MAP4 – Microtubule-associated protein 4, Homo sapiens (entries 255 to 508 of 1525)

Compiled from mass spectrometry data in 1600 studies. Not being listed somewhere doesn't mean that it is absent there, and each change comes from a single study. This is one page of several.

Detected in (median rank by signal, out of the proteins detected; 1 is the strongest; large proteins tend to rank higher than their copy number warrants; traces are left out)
* endothelial colony forming cells  no. 350 of 8300 (1 study)
* PANC-1 and stellate cell co-culture  no. 180 of 2200 (1 study)
* colon submucosa/wall  no. 210 of 3000 (1 study)
* iris  no. 200 of 2800 (1 study)
* motor cortex  no. 220 of 3000 (1 study)
* Panc 10.05 cells  no. 290 of 5500 (1 study)
* H1299 cells  no. 330 of 7300 (3 studies, 190 to 400)
* aortic valve  no. 240 of 3800 (1 study)
* gingival fibroblasts (Homo sapiens with Human alphaherpesvirus 1)  no. 290 of 5200 (1 study)
* proximal tubular epithelial cells  no. 320 of 6400 (1 study)
* urothelial tumoroids  no. 250 of 3800 (1 study)
* midbrain organoids  no. 260 of 4400 (2 studies, 75 to 450)
* 786-O cells  no. 160 of 1600 (3 studies, 160 to 250)
* RPTEC/TERT1 cells  no. 230 of 3300 (2 studies, 180 to 290)
* MDA-MB-436 cells  no. 160 of 1600 (1 study)
* epithelial cells  no. 220 of 2900 (1 study)
* left ventricle  no. 290 of 5000 (5 studies, 230 to 360)
* BT40 cells  no. 280 of 4600 (1 study)
* OMM2.5 cells  no. 240 of 3400 (1 study)
* EA.hy926 cells  no. 370 of 7900 (2 studies)
* esophageal epithelium  no. 210 of 2500 (1 study)
* RKO cells  no. 300 of 5200 (9 studies, middle half 180 to 460)
* PSN1 cells  no. 400 of 8900 (1 study)
* choroid plexus organoids  no. 330 of 6300 (1 study)
* NCM460 cells  no. 160 of 1300 (1 study)
* brown adipocytes  no. 230 of 3100 (1 study)
* LPS141 cells  no. 350 of 6600 (1 study)
* JHOC-5 cells  no. 350 of 6900 (2 studies, 210 to 500)
* trophectoderm-like cells  no. 400 of 8600 (1 study)
* SK-MEL-239 cells  no. 290 of 4700 (1 study)
* granulosa cells  no. 270 of 4000 (4 studies, 250 to 450)
* intrahepatic cholangiocarcinoma cell lines  no. 220 of 2700 (1 study)
* dental pulp  no. 130 of 870 (1 study)
* SIG-M5 cells  no. 330 of 5800 (1 study)
* HFF-1 cells (Homo sapiens with Monkeypox virus)  no. 240 of 3000 (1 study)
* NT2 cells  no. 340 of 6100 (2 studies, 240 to 440)
* NCI-H1975 cells  no. 330 of 5500 (2 studies, 130 to 520)
* AGS cells  no. 320 of 5300 (3 studies, 270 to 350)
* RPMI-8226 cells  no. 310 of 4900 (3 studies, 120 to 370)
* Calu-3 cells  no. 380 of 7400 (2 studies, 360 to 410)
* ReN-derived astrocytes  no. 220 of 2300 (1 study)
* MNT-1 cells  no. 340 of 5800 (2 studies, 250 to 430)
* WM-266-4 cells  no. 220 of 2500 (1 study)
* Flp-In 293 cells  no. 390 of 7700 (1 study)
* 22Rv1 cells  no. 320 of 5100 (9 studies, middle half 180 to 400)
* HAP1 cells  no. 380 of 7000 (12 studies, middle half 160 to 430)
* COR-L24 cells  no. 420 of 8500 (1 study)
* pancreatic cancer cell lines  no. 270 of 3500 (1 study)
* metastatic pancreatic ductal adenocarcinoma tumor  no. 380 of 7000 (1 study)
* Hs68 cells  no. 160 of 1200 (1 study)
* RD cells  no. 400 of 7700 (2 studies, 360 to 440)
* imBMEP-A cells  no. 270 of 3500 (1 study)
* Huh-7 Lunet cells  no. 240 of 2700 (1 study)
* umbilical vein endothelial cells  no. 290 of 4100 (6 studies, 95 to 460)
* tumor interstitial fluid  no. 170 of 1400 (2 studies, 95 to 250)
* iPSC-derived cortical neurons  no. 340 of 5500 (2 studies, 320 to 360)
* HPNE cells  no. 330 of 4900 (1 study)
* ChiPS4 cells  no. 290 of 3900 (1 study)
* HSMM-C3 cells  no. 300 of 4100 (1 study)
* foreskin fibroblasts  no. 260 of 3000 (3 studies, 22 to 300)
* A431/CCKBR cells  no. 280 of 3500 (1 study)
* RS4;11 cells  no. 360 of 5800 (1 study)
* infrarenal aorta  no. 230 of 2300 (1 study)
* CaOV3 cells  no. 340 of 5000 (1 study)
* KG-1 cells  no. 370 of 6000 (1 study)
* SK-BR-3 cells  no. 360 of 5600 (3 studies, 360 to 600)
* OCI cells  no. 260 of 2900 (1 study)
* neural stem cells  no. 440 of 8400 (2 studies, 300 to 590)
* AMO-1 cells  no. 300 of 3900 (2 studies, 260 to 350)
* ECRF24 cells  no. 280 of 3300 (1 study)
* OVCAR-3 cells  no. 420 of 7300 (3 studies, 340 to 520)
* MFM223 and MDA-MB-231 cells  no. 400 of 6900 (1 study)
* HCT-15 cells  no. 370 of 5900 (2 studies, 260 to 490)
* MDA-MB-468 cells  no. 370 of 5600 (5 studies, 210 to 430)
* coronary artery endothelial cells  no. 310 of 3900 (4 studies, 90 to 400)
* articular chondrocytes  no. 310 of 4000 (2 studies, 210 to 410)
* paraganglioma  no. 290 of 3500 (1 study)
* coronary artery  no. 150 of 880 (1 study)
* iPSC-derived neurons  no. 410 of 6800 (6 studies, 160 to 580)
* cultured cancer cells  no. 450 of 8300 (1 study)
* KKU-100 cells  no. 56 of 130 (1 study)
* PNT1A cells  no. 360 of 5300 (1 study)
* retina  no. 320 of 4100 (2 studies, 55 to 580)
* bladder cancer cell lines  no. 350 of 4900 (1 study)
* H4 neuroglioma cells  no. 290 of 3500 (1 study)
* organotypic epidermis  no. 410 of 6700 (1 study)
* myotubes  no. 250 of 2500 (3 studies, 150 to 320)
* C-28/I2 cells  no. 310 of 3800 (1 study)
* hippocampus  no. 320 of 4100 (4 studies, 200 to 2500)
* Mast97 cells  no. 470 of 8700 (1 study)
* KCNR cells  no. 470 of 8700 (1 study)
* SET-2 cells  no. 390 of 5900 (1 study)
* lymph  no. 81 of 250 (1 study)
* induced pluripotent stem cells  no. 420 of 7000 (20 studies, middle half 270 to 610)
* endometrial stromal cells  no. 180 of 1300 (1 study)
* SK-MEL-2 cells  no. 420 of 6600 (1 study)
* U937 cells  no. 380 of 5400 (6 studies, 110 to 520)
* left atrial appendage  no. 240 of 2200 (1 study)
* uterine fluid  no. 250 of 2400 (1 study)
* brain organoids (Homo sapiens with Oropouche virus)  no. 370 of 5200 (1 study)
* liver microtissues  no. 190 of 1300 (1 study)
* HD-MB03 cells  no. 340 of 4300 (2 studies, 270 to 420)
* ovarian tumor  no. 450 of 7300 (3 studies, 120 to 580)
* adipocytes  no. 320 of 3700 (2 studies, 210 to 430)
* HFF cells infected with parasites (Toxoplasma gondii with Homo sapiens)  no. 330 of 4000 (1 study)
* MelJuSo cells  no. 370 of 5000 (2 studies, 330 to 420)
* cytotrophoblast progenitor cells  no. 280 of 2900 (1 study)
* Ishikawa cells  no. 390 of 5400 (2 studies, 160 to 620)
* T-ALL cells  no. 370 of 4800 (2 studies, 120 to 620)
* H1975 cells  no. 290 of 3000 (1 study)
* skin-derived mast cells  no. 340 of 4100 (1 study)
* MIA PaCa-2 cells  no. 380 of 5100 (13 studies, middle half 270 to 490)
* SEM cells  no. 480 of 8100 (1 study)
* cerebral organoids  no. 390 of 5400 (9 studies, middle half 290 to 550)
* muscle-tendon tissue  no. 290 of 3000 (1 study)
* Merkel cell carcinoma xenograft tumor (Homo sapiens with Mus musculus)  no. 550 of 11000 (1 study)
* NUGC cells  no. 250 of 2200 (1 study)
* BLM cells  no. 470 of 7700 (1 study)
* iPSC-derived cardiomyocyte differentiation culture  no. 360 of 4400 (1 study)
* colon  no. 320 of 3500 (10 studies, middle half 250 to 420)
* RH36 cells  no. 360 of 4300 (1 study)
* LM3 cells  no. 400 of 5300 (1 study)
* skeletal muscle interstitial fluid  no. 110 of 380 (1 study)
* RPE1 cells  no. 300 of 3000 (5 studies, 130 to 480)
* head and neck squamous cell carcinoma tumor  no. 520 of 9200 (1 study)
* cortex-derived Silk-Ovarioids  no. 130 of 580 (1 study)
* prostate tumor xenograft  no. 210 of 1500 (1 study)
* Flp-In T-REx 293 cells  no. 500 of 8300 (1 study)
* Huh1 cells  no. 420 of 5900 (2 studies, 180 to 670)
* UM-UC-3 cells  no. 360 of 4100 (2 studies, 170 to 540)
* KG-1a cells  no. 430 of 6000 (1 study)
* nasal epithelium ALI culture (Homo sapiens with Severe acute respiratory syndrome coronavirus 2)  no. 360 of 4300 (1 study)
* mitral valve  no. 240 of 1900 (2 studies, 130 to 350)
* LNCaP-abl cells  no. 240 of 1900 (1 study)
* CD34+ hematopoietic stem/progenitor cells  no. 460 of 7000 (1 study)
* A375 cells  no. 420 of 5600 (16 studies, middle half 280 to 540)
* bone marrow stromal stem cells  no. 340 of 3700 (1 study)
* A549-ACE2 cells (Homo sapiens with Severe acute respiratory syndrome coronavirus 2)  no. 420 of 5700 (3 studies, 36 to 590)
* iPSC-derived endothelial cells  no. 460 of 6700 (1 study)
* LP-1 cells  no. 510 of 8100 (1 study)
* A549-ACE2 cells  no. 430 of 5700 (3 studies, 56 to 560)
* umbilical artery  no. 130 of 500 (1 study)
* LNCaP cells  no. 400 of 5000 (8 studies, middle half 240 to 850)
* TEX cells  no. 470 of 6800 (1 study)
* cortical organoids  no. 400 of 4800 (5 studies, 100 to 600)
* Panc-1 cells  no. 430 of 5600 (8 studies, middle half 220 to 580)
* melanoma tumor  no. 300 of 2700 (1 study)
* 3D bone model  no. 330 of 3300 (1 study)
* MUTZ-3 cells  no. 370 of 4200 (1 study)
* 293T cells  no. 420 of 5400 (2 studies, 310 to 540)
* hTERT-BJ-5ta fibroblasts  no. 280 of 2300 (1 study)
* SUIT-2.028 cells  no. 240 of 1700 (1 study)
* regulatory T cells  no. 330 of 3100 (1 study)
* kidney cortex  no. 330 of 3100 (3 studies, 170 to 470)
* nasal epithelium ALI culture  no. 380 of 4300 (1 study)
* KYSE-270 cells  no. 530 of 8300 (1 study)
* brain  no. 390 of 4500 (4 studies, 180 to 1100)
* subcutaneous adipose tissue  no. 330 of 3100 (4 studies, 190 to 370)
* HEK293T cells  no. 410 of 4700 (50 studies, middle half 250 to 670)
* SKM-1 cells  no. 460 of 6000 (1 study)
* heart left ventricle  no. 330 of 3100 (5 studies, 88 to 730)
* kidney perfusate  no. 110 of 310 (1 study)
* lung tumor  no. 410 of 4700 (5 studies, 320 to 850)
* prostate cancer cells  no. 400 of 4500 (4 studies, 240 to 1400)
* urinary bladder  no. 410 of 4600 (1 study)
* NT2-D1 cells  no. 420 of 4800 (1 study)
* neural progenitor cells  no. 380 of 4000 (6 studies, 200 to 630)
* DAOY cells  no. 460 of 5900 (2 studies, 130 to 800)
* HEK293A cells  no. 400 of 4400 (1 study)
* MCF10A cells  no. 350 of 3400 (11 studies, middle half 230 to 480)
* SF188 cells  no. 320 of 2800 (1 study)
* hippocampal graft (Homo sapiens with Mus musculus)  no. 530 of 7600 (1 study)
* MAST109 cells  no. 570 of 8700 (1 study)
* EOL-1 cells  no. 470 of 5900 (1 study)
* SH-SY5Y cells  no. 520 of 7100 (16 studies, middle half 400 to 760)
* iPSC-derived macrophages  no. 420 of 4500 (4 studies, 400 to 1200)
* melanoma  no. 530 of 7300 (3 studies, 39 to 650)
* pancreatic cancer cells  no. 490 of 6300 (3 studies, 350 to 640)
* HEL92.1.7 cells  no. 480 of 5800 (1 study)
* K562 cells  no. 480 of 6000 (22 studies, middle half 290 to 710)
* intestinal epithelial cell monolayers  no. 460 of 5500 (1 study)
* placenta barrier model  no. 520 of 7000 (1 study)
* HEL cells  no. 460 of 5500 (1 study)
* PL-21 cells  no. 470 of 5700 (1 study)
* SK-N-SH cells (Homo sapiens with Japanese encephalitis virus)  no. 350 of 3200 (1 study)
* CD4+CCR6+ T cells  no. 440 of 5000 (1 study)
* H4 cells  no. 450 of 5100 (1 study)
* colon cancer cells  no. 490 of 6100 (1 study)
* ACHN cells  no. 370 of 3400 (1 study)
* dorsal subventricular zone  no. 180 of 770 (1 study)
* peripheral blood leukocytes  no. 410 of 4100 (1 study)
* SK-N-SH cells (Homo sapiens with West Nile virus)  no. 360 of 3200 (1 study)
* BJ fibroblasts  no. 320 of 2500 (1 study)
* bone marrow mesenchymal stem cells  no. 410 of 4000 (3 studies, 21 to 490)
* bone marrow mesenchymal progenitor cells  no. 380 of 3500 (1 study)
* carotid atherosclerotic plaque  no. 350 of 3000 (2 studies, 100 to 610)
* MO3.13 cells  no. 280 of 1800 (4 studies, 160 to 450)
* OPM-2 cells  no. 580 of 8100 (1 study)
* medulla-derived Silk-Ovarioids  no. 160 of 580 (1 study)
* HT-1080 cells  no. 460 of 5000 (5 studies, 310 to 790)
* HMC3 cells  no. 590 of 8100 (2 studies, 540 to 630)
* skeletal muscle fibers  no. 300 of 2200 (7 studies, 180 to 1000)
* sural nerve  no. 200 of 920 (1 study)
* endometrium  no. 410 of 4000 (1 study)
* fibroblastic foci  no. 290 of 2000 (2 studies, 130 to 460)
* H441 cells  no. 570 of 7600 (3 studies, 220 to 660)
* SCC61 cells  no. 380 of 3300 (1 study)
* triple-negative breast cancer cells  no. 320 of 2300 (1 study)
* pancreatic tumor stroma  no. 290 of 1900 (1 study)
* LN-229 cells  no. 300 of 2000 (2 studies, 240 to 360)
* colon organoids  no. 380 of 3300 (3 studies, 220 to 450)
* induced regulatory T cells  no. 390 of 3500 (1 study)
* keratinocytes  no. 430 of 4100 (6 studies, 210 to 730)
* HEK293T cells (Homo sapiens with Severe acute respiratory syndrome coronavirus 2)  no. 490 of 5200 (1 study)
* MKL-1 cells (Homo sapiens with Merkel cell polyomavirus)  no. 420 of 3900 (1 study)
* ME-1 cells  no. 510 of 5800 (1 study)
* hematopoietic stem cells  no. 400 of 3500 (1 study)
* DLD-1 cells  no. 420 of 3800 (9 studies, middle half 340 to 550)
* JSQ-3 cells  no. 380 of 3300 (1 study)
* endothelial cells  no. 350 of 2700 (2 studies, 81 to 620)
* pancreatic duct-like organoids  no. 490 of 5200 (2 studies, 300 to 680)
* SK-HEP-1 cells  no. 410 of 3600 (1 study)
* Caco-2 cells  no. 470 of 4900 (6 studies, 210 to 960)
* telencephalic organoids  no. 520 of 5900 (1 study)
* epithelium overlying fibroblastic foci  no. 340 of 2500 (1 study)
* LS174T cells  no. 470 of 4700 (2 studies, 430 to 520)
* cancer-associated fibroblasts  no. 560 of 6700 (2 studies, 31 to 1100)
* glioblastoma stem cells  no. 370 of 2900 (2 studies, 100 to 640)
* NCI-H2030 cells  no. 520 of 5600 (2 studies, 510 to 520)
* iPSC-derived cardiomyocytes  no. 470 of 4600 (8 studies, middle half 210 to 760)
* myospheres  no. 340 of 2500 (1 study)
* BT-474 cells  no. 530 of 5800 (4 studies, 300 to 1600)
* iPSC-derived cardiac cells  no. 580 of 6800 (1 study)
* 143B cells  no. 470 of 4500 (1 study)
* colorectal tumor  no. 450 of 4000 (5 studies, 370 to 1100)
* breast tumor  no. 400 of 3200 (9 studies, middle half 240 to 560)
* H9 embryonic stem cells  no. 480 of 4600 (1 study)
* OECM-1 cells  no. 580 of 6700 (1 study)
* OMM2.3 cells  no. 410 of 3300 (1 study)
* DU145 cells  no. 560 of 6200 (2 studies, 550 to 570)
* PLB-985 cells  no. 550 of 5900 (1 study)
* subplate  no. 210 of 830 (1 study)
* ALL-SIL cells  no. 410 of 3300 (1 study)
* PEO1 cells  no. 570 of 6300 (1 study)
* colorectal adenoma  no. 520 of 5200 (2 studies, 400 to 640)
* meningioma  no. 240 of 1100 (3 studies, 230 to 290)
* spinal cord  no. 210 of 820 (1 study)
* SK-N-SH cells  no. 420 of 3300 (1 study)
* HPAC cells  no. 360 of 2400 (3 studies, 300 to 630)
* P12-ICHIKAWA cells  no. 420 of 3300 (1 study)
* lateral ganglionic eminence  no. 200 of 770 (1 study)
* kidney tubules  no. 520 of 5000 (1 study)
* lung  no. 400 of 2900 (10 studies, middle half 300 to 480)
* SW1710 cells  no. 370 of 2500 (1 study)